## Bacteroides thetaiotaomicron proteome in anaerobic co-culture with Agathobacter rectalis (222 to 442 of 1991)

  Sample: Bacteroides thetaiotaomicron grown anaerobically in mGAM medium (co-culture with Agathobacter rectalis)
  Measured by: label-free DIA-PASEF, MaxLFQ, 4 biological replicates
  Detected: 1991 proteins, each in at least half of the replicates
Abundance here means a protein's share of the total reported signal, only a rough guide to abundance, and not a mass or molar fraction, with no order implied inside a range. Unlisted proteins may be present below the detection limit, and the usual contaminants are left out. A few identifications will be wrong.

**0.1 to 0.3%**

| gene name | name |
| --- | --- |
| aroC | Chorismate synthase |
| BT_0258 | Putative glucosamine-6-phosphate deaminase-like protein BT_0258 |
| BT_0623 | UDP-glucose 4-epimerase |
| BT_1365 | DUF3127 domain-containing protein |
| BT_1915 | Pyruvate carboxylase subunit A |
| BT_2070 | Citrate synthase |
| BT_2978 | Transcriptional regulator |
| BT_3147 | Fimbrillin family protein |
| BT_3226 | Uroporphyrinogen-III synthase HemD, putative |
| BT_3232 | Gluconate 5-dehydrogenase |
| BT_4045 | Cytosol non-specific dipeptidase |
| BT_4503 | MaoC-like domain-containing protein |
| gcvH | Glycine cleavage system H protein |
| gltX | Glutamate--tRNA ligase |
| glyQS | Glycine--tRNA ligase |
| nusG | Transcription termination/antitermination protein NusG |

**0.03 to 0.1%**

| gene name | description |
| --- | --- |
| alaS | Alanine--tRNA ligase |
| apt | Adenine phosphoribosyltransferase |
| argF' | N-succinylornithine carbamoyltransferase |
| argS | Arginine--tRNA ligase |
| asd | Aspartate-semialdehyde dehydrogenase |
| atpA | V-type ATP synthase alpha chain |
| bioB | Biotin biosynthesis bifunctional protein BioAB |
| bioD | ATP-dependent dethiobiotin synthetase BioD |
| bipA | Large ribosomal subunit assembly factor BipA |
| BT_0185 | Stress responsive A/B barrel domain-like protein |
| BT_0219 | Thioredoxin |
| BT_0250 | Dihydroorotase (DHOase) |
| BT_0311 | Dihydrolipoamide acetyltransferase component of pyruvate dehydrogenase complex |
| BT_0312 | 3-methyl-2-oxobutanoate dehydrogenase (2-methylpropanoyl-transferring) |
| BT_0313 | Flavodoxin |
| BT_0330 | Ketoisovalerate oxidoreductase subunit vorA |
| BT_0331 | Ketoisovalerate oxidoreductase subunit vorB |
| BT_0372 | Aldose 1-epimerase |
| BT_0381 | UDP-glucose 4-epimerase |
| BT_0409 | Short-chain dehydrogenase |
| BT_0410 | Sporulation related |
| BT_0488 | 2-dehydro-3-deoxygluconokinase |
| BT_0535 | Iron-containing alcohol dehydrogenase |
| BT_0550 | Glycerophosphodiester phosphodiesterase |
| BT_0602 | UDP-N-acetyl-D-mannosaminuronic acid dehydrogenase |
| BT_0655 | Superoxide dismutase |
| BT_0701 | ATPase/kinase |
| BT_0735 | Aspartate decarboxylase AsdA |
| BT_0769 | TIGR02453 family protein |
| BT_0770 | YhcH/YjgK/YiaL family protein |
| BT_0785 | Glutamine synthetase I |
| BT_0854 | Uncharacterized protein |
| BT_0875 | Beta-ureidopropionase |
| BT_0901 | Universal stress protein UspA |
| BT_0902 | DNA-binding protein |
| BT_0924 | S-layer domain containing protein |
| BT_1033 | 1,4-beta-mannosyl-N-acetylglucosamine phosphorylase |
| BT_1073 | DUF4136 domain-containing protein |
| BT_1106 | fructose-bisphosphate aldolase |
| BT_1185 | OmpA-related protein |
| BT_1196 | Pyruvate carboxylase subunit B |
| BT_1207 | Glycerate dehydrogenase (NADH-dependent) |
| BT_1226 | Long-chain-fatty-acid--CoA ligase |
| BT_1298 | V-type ATP synthase subunit B |
| BT_1301 | ATP synthase subunit E |
| BT_1311 | RNA polymerase sigma factor rpoD (Sigma-A) |
| BT_1317 | Riboflavin synthase |
| BT_1325 | Glutamine--tRNA ligase |
| BT_1333 | dihydrouracil dehydrogenase (NAD(+)) |
| BT_1334 | PhoH-like protein |
| BT_1364 | Beta sliding clamp |
| BT_1370 | NAD dependent nucleotide-diphosphate-sugar epimerase |
| BT_1383 | Oxidoreductase, aldo/keto reductase |
| BT_1433 | Oxidoreductase |
| BT_1477 | Fucose isomerase |
| BT_1487 | Quinonprotein alcohol dehydrogenase-like protein |
| BT_1493 | N-acetyltransferase domain-containing protein |
| BT_1500 | Ribonuclease G |
| BT_1528 | histidine kinase |
| BT_1576 | Pirin family protein |
| BT_1613 | Outer membrane chaperone Skp (OmpH) |
| BT_1666 | Hydrolase, haloacid dehalogenase-like hydrolase |
| BT_1667 | Uncharacterized protein |
| BT_1688 | Biotin carboxyl carrier protein (BCCP) |
| BT_1697 | Pyruvate carboxylase subunit B |
| BT_1757 | Fructokinase |
| BT_1789 | Aminopeptidase |
| BT_1811 | MerR HTH family regulatory protein |
| BT_1859 | 3-isopropylmalate dehydratase small subunit |
| BT_1916 | Methylmalonyl-CoA decarboxylase biotin |
| BT_1923 | O-acetylhomoserine (Thiol)-lyase |
| BT_1955 | Cell wall biogenesis protein |
| BT_1973 | Glutamate dehydrogenase |
| BT_2052 | Membrane protein |
| BT_2053 | Biopolymer transporter ExbD |
| BT_2055 | Biopolymer transport protein |
| BT_2059 | TonB |
| BT_2071 | Isocitrate dehydrogenase [NADP] |
| BT_2072 | Aconitate hydratase A |
| BT_2090 | methylmalonyl-CoA mutase |
| BT_2091 | Methylmalonyl-CoA mutase small subunit |
| BT_2096 | Transcriptional regulator |
| BT_2145 | Vitamin B12-dependent ribonucleotide reductase |
| BT_2257 | Lipoprotein, putative |
| BT_2430 | Hexokinase type III |
| BT_2433 | Two-component system response regulator |
| BT_2437 | DUF4136 domain-containing protein |
| BT_2505 | GntR family transcriptional regulator |
| BT_2566 | HIT family protein |
| BT_2757 | L-asparaginase II |
| BT_2836 | 2-oxoglutarate synthase subunit korA |
| BT_2837 | 2-oxoglutarate synthase subunit korB |
| BT_2932 | Transcriptional regulator |
| BT_2976 | Peptidyl-prolyl cis-trans isomerase |
| BT_3193 | Coenzyme A transferase |
| BT_3255 | N6-adenine-specific DNA methylase |
| BT_3335 | Carbohydrate-binding domain-containing protein |
| BT_3361a | DUF4254 domain-containing protein |
| BT_3406 | ABC transporter permease |
| BT_3407 | ABC transporter ATP-binding protein |
| BT_3408 | Fe-S cluster assembly protein SufD |
| BT_3549 | Acetylornithine deacetylase |
| BT_3552 | Peptide chain release factor 2 |
| BT_3648 | Modulator of DNA gyrase |
| BT_3689 | Phosphatidylglycerol lysyltransferase C-terminal domain-containing protein |
| BT_3727 | Exo-alpha-sialidase |
| BT_3734 | Oxidoreductase |
| BT_3742 | DUF5018 domain-containing protein |
| BT_3743 | DUF5018 domain-containing protein |
| BT_3821 | Methylenetetrahydrofolate reductase |
| BT_3848 | Peptidyl-prolyl cis-trans isomerase |
| BT_3864 | Tryptophan--tRNA ligase |
| BT_3866 | Glutamine-dependent carbamyl phosphate synthetase |
| BT_3871 | Adenylosuccinate lyase |
| BT_3872 | Pseudouridine synthase |
| BT_3892 | Branched-chain-amino-acid aminotransferase |
| BT_3922 | ThiJ family intracellular protease/amidase |
| BT_3934 | chorismate mutase |
| BT_3937 | TPR domain-containing protein |
| BT_3981 | Uncharacterized protein |
| BT_4101 | Alanine racemase |
| BT_4111 | histidine kinase |
| BT_4126 | Flavoprotein |
| BT_4129 | Outer membrane assembly protein |
| BT_4204 | Plasmid pRiA4b Orf3-like domain-containing protein |
| BT_4211 | Phosphoribosylformylglycinamidine cyclo-ligase |
| BT_4304 | Glycoside transferase family 4 |
| BT_4305 | Alpha-amylase |
| BT_4312 | Serine--tRNA ligase |
| BT_4373 | Lipoprotein |
| BT_4386 | Hypoxanthine phosphoribosyltransferase |
| BT_4456 | Electron transport protein |
| BT_4500 | Fimbrillin family protein |
| BT_4536 | DUF5655 domain-containing protein |
| BT_4553 | NAD-dependent epimerase/dehydratase |
| BT_4554 | Uridine phosphorylase |
| BT_4612 | Saccharopine dehydrogenase |
| BT_4664 | tryptophan synthase |
| BT_4666 | K+ uptake system protein |
| BT_4699 | Hydrolase, haloacid dehalogenase-like hydrolase |
| BT_4738 | Formate acetyltransferase |
| cmk | Cytidylate kinase |
| cysN | Sulfate adenylyltransferase subunit 1 |
| cysS | Cysteine--tRNA ligase |
| ddl | D-alanine--D-alanine ligase |
| dnaJ | Chaperone protein DnaJ |
| engB | Probable GTP-binding protein EngB |
| era | GTPase Era |
| fabH2 | Beta-ketoacyl-[acyl-carrier-protein] synthase III 2 |
| ffh | Signal recognition particle protein |
| folD | Bifunctional protein FolD |
| frr | Ribosome-recycling factor |
| ftsA | Cell division protein FtsA |
| guaA1 | GMP synthase [glutamine-hydrolyzing] 1 |
| gyrB | DNA gyrase subunit B |
| hisI | Histidine biosynthesis bifunctional protein HisIE |
| hisS | Histidine--tRNA ligase |
| ileS | Isoleucine--tRNA ligase |
| infA | Translation initiation factor IF-1 |
| infB | Translation initiation factor IF-2 |
| infC | Translation initiation factor IF-3 |
| kbl | 2-amino-3-ketobutyrate coenzyme A ligase |
| kduI2 | 4-deoxy-L-threo-5-hexosulose-uronate ketol-isomerase 2 |
| leuA | 2-isopropylmalate synthase |
| leuB | 3-isopropylmalate dehydrogenase |
| lpxC/fabZ | Bifunctional enzyme LpxC/FabZ |
| lpxD | UDP-3-O-acylglucosamine N-acyltransferase |
| lysS | Lysine--tRNA ligase |
| map | Methionine aminopeptidase |
| menB | 1,4-dihydroxy-2-naphthoyl-CoA synthase |
| metK | S-adenosylmethionine synthase |
| mnmA1 | tRNA-specific 2-thiouridylase MnmA 1 |
| mreB | Cell shape-determining protein MreB |
| murD | UDP-N-acetylmuramoylalanine--D-glutamate ligase |
| nqrF | Na(+)-translocating NADH-quinone reductase subunit F |
| nuoC | NADH-quinone oxidoreductase subunit C/D |
| nusA | Transcription termination/antitermination protein NusA |
| panC | Pantothenate synthetase |
| pepT | Peptidase T |
| pfkA1 | ATP-dependent 6-phosphofructokinase 1 |
| pgl | 6-phosphogluconolactonase |
| pheS | Phenylalanine--tRNA ligase alpha subunit |
| pheT | Phenylalanine--tRNA ligase beta subunit |
| purA | Adenylosuccinate synthetase |
| purD | Phosphoribosylamine--glycine ligase |
| purL | Phosphoribosylformylglycinamidine synthase |
| purT | Formate-dependent phosphoribosylglycinamide formyltransferase |
| rho | Transcription termination factor Rho |
| ribBA | Riboflavin biosynthesis protein RibBA |
| rimO | Ribosomal protein uS12 methylthiotransferase RimO |
| rnr | Ribonuclease R |
| rny | Ribonuclease Y |
| rplI | Large ribosomal subunit protein bL9 |
| rplT | Large ribosomal subunit protein bL20 |
| rpmC | Large ribosomal subunit protein uL29 |
| rpsL | Small ribosomal subunit protein uS12 |
| rpsU | Small ribosomal subunit protein bS21 |
| sbcD | Nuclease SbcCD subunit D |
| secA | Protein translocase subunit SecA |
| spt | Serine palmitoyltransferase |
| ssb | Single-stranded DNA-binding protein |
| thrS | Threonine--tRNA ligase |
| tyrS | Tyrosine--tRNA ligase |
| uxaC | Uronate isomerase |
| ychF | Ribosome-binding ATPase YchF |